Large ribosomal subunit protein eL6 (Rpl6) in Rattus norvegicus

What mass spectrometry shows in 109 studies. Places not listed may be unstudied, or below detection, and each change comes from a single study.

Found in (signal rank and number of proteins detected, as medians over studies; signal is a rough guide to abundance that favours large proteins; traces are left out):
• heart primordium [rank 35 of 7200 (1 study)]
• primitive heart tube [rank 55 of 7100 (1 study)]
• INS-1 cells [rank 79 of 5000 (1 study)]
• spleen [rank 66 of 2600 (1 study)]
• INS-1 832/13 cells [rank 75 of 3200 (1 study)]
• glomerulus [rank 110 of 6200 (1 study)]
• oligodendrocyte precursor cells [rank 88 of 3400 (1 study)]
• RCS cells [rank 89 of 3400 (1 study)]
• testis [rank 100 of 3000 (4 studies, 86 to 150)]
• R28 cells [rank 120 of 4200 (1 study)]
• atrial cardiomyocytes [rank 130 of 4400 (1 study)]
• cultured neuronal cells [rank 170 of 6300 (1 study)]
• bone marrow mesenchymal stromal cells [rank 190 of 7300 (1 study)]
• cardiac fibroblasts [rank 120 of 2800 (1 study)]
• kidney tubules [rank 180 of 5900 (1 study)]
• submandibular gland [rank 170 of 4700 (1 study)]
• INS-1E cells [rank 200 of 6300 (2 studies, 160 to 250)]
• lung [rank 180 of 5100 (3 studies, 140 to 340)]
• cortical neurons [rank 190 of 4700 (1 study)]
• ependymal cells [rank 110 of 1100 (1 study)]
• skeletal muscle [rank 180 of 2600 (2 studies)]
• kidney [rank 230 of 4000 (6 studies, 160 to 530)]
• NR8383 cells [rank 250 of 3700 (2 studies, 100 to 400)]
• astrocytes [rank 200 of 2200 (2 studies, 190 to 210)]
• ovary [rank 210 of 2400 (1 study)]
• PC12 cells [rank 260 of 3600 (3 studies, 190 to 300)]
• cardiomyocytes [rank 300 of 3500 (4 studies, 140 to 420)]
• cardiomyocyte-neuron co-culture [rank 260 of 2500 (1 study)]
• blood [rank 210 of 1400 (1 study)]
• periodontal ligament [rank 140 of 600 (1 study)]
• left ventricle [rank 430 of 5400 (1 study)]
• liver [rank 340 of 3000 (12 studies, middle half 120 to 430)]
• right atrium [rank 480 of 5700 (1 study)]
• left atrium [rank 480 of 5600 (1 study)]
• C6 cells [rank 210 of 1100 (2 studies, 150 to 270)]
• primary hepatocytes [rank 310 of 2200 (1 study)]
• skin [rank 210 of 780 (1 study)]
• biotube graft [rank 300 of 1600 (1 study)]
• right ventricle [rank 430 of 3200 (2 studies, 420 to 440)]
• prostate [rank 470 of 3900 (1 study)]
• muscle [rank 290 of 1400 (1 study)]
• cochlea [rank 380 of 2000 (1 study)]
• heart left ventricle [rank 500 of 3300 (4 studies, 360 to 960)]
• heart ventricle [rank 430 of 2100 (1 study)]
• hippocampus [rank 640 of 4400 (9 studies, middle half 520 to 750)]
• brain [rank 590 of 3200 (9 studies, middle half 340 to 740)]
• neurointermediate lobe of pituitary [rank 930 of 7400 (2 studies, 700 to 1200)]
• heart [rank 500 of 2100 (14 studies, middle half 420 to 610)]
• bronchoalveolar lavage fluid [rank 360 of 1100 (1 study)]
• nucleus accumbens [rank 860 of 5900 (2 studies, 680 to 1000)]
• gastrocnemius muscle [rank 230 of 400 (1 study)]
• medial prefrontal cortex [rank 770 of 4500 (1 study)]
• tibialis anterior muscle [rank 300 of 640 (1 study)]
• trigeminal ganglion [rank 1000 of 4800 (1 study)]
• frontal cortex [rank 1100 of 5800 (2 studies, 890 to 1300)]
• NR8383 macrophages [rank 530 of 1300 (1 study)]
• lateral septum [rank 900 of 3800 (1 study)]
• plantaris muscle [rank 490 of 1100 (1 study)]
• neocortex [rank 910 of 3300 (1 study)]
• medial amygdala [rank 1100 of 4500 (1 study)]
• visual cortex [rank 720 of 1900 (1 study)]
• spinal cord [rank 1500 of 5500 (4 studies, 580 to 2200)]
• colon [rank 890 of 1800 (1 study)]
• cerebellar white matter [rank 1600 of 4900 (1 study)]
• cerebellum molecular layer [rank 2200 of 5100 (1 study)]

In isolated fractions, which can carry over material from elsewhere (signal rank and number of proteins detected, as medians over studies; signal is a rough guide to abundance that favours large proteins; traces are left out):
• liver, microsomes [rank 21 of 5400 (1 study)]
• INS-1E cells, nucleus [rank 84 of 9300 (1 study)]
• INS-1E cells, membranes [rank 130 of 9300 (1 study)]
• spermatids, manchette [rank 130 of 1700 (1 study)]
• INS-1E cells, cytoplasm [rank 440 of 6800 (1 study)]
• forebrain, nucleus [rank 160 of 850 (1 study)]
• cultured neuronal cells, culture medium [rank 300 of 2900 (1 study)]
• brain, synaptic vesicles [rank 360 of 3200 (1 study)]
• PC12 cells, culture medium [rank 380 of 1600 (2 studies, 280 to 480)]
• cultured neurons, membranes [rank 550 of 2300 (1 study)]
• frontal cortex, synaptosomes [rank 1200 of 6700 (1 study)]

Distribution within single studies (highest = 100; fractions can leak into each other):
• liver 100, spleen 58, skeletal muscle 47, kidney 45, down to brain 26
• liver 100, testis 71, kidney 62, brain 39
• fractions of INS-1E cells: nucleus 100, membranes 41, whole 32, cytoplasm 16

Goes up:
• doxorubicin vs saline — hearts of young Sprague-Dawley rats, males and females pooled — 1.5-fold (n=6)

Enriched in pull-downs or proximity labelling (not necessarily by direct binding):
• PDE3A1-mCherry pull-down vs mCherry alone — RFP-Trap pull-downs from neonatal rat ventricular myocytes — 4.1-fold (n=3)

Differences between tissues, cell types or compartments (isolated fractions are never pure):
• brain vs liver — Rattus norvegicus — 2.5-fold lower (n=3)
• defect callus with scaffold vs contralateral bone, diabetic rats, 21 days — femoral bone tissue of rats — 1.9-fold higher (n=4)
• cytoplasm vs total lysate — Rattus norvegicus INS-1E cells — 2.5-fold lower (n=3)
• nucleus vs total lysate — Rattus norvegicus INS-1E cells — 2.9-fold higher (n=3)
• kidney vs liver — Rattus norvegicus — 1.7-fold lower (n=3)
• liver vs brain — Rattus norvegicus — 3.7-fold higher (n=8, technical repeats)
• lung vs kidney — Rattus norvegicus — 1.6-fold lower (n=4)
• skeletal muscle vs liver, both fresh frozen — Rattus norvegicus — 3.6-fold lower (n=4)
• testis vs liver, both fresh frozen — Rattus norvegicus — 1.9-fold lower (n=4)